ARF5 (ADP-ribosylation factor) in Macaca fascicularis

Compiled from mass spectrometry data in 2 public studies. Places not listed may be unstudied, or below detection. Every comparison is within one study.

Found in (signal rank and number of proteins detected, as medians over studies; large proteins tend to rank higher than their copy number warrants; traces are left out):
cerebral cortex — no. 1100 of 5300 (1 study)
spinal cord — no. 2100 of 5200 (1 study)

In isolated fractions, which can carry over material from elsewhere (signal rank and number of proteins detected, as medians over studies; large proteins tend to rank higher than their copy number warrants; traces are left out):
cerebral cortex, synaptosomes — no. 730 of 7900 (1 study)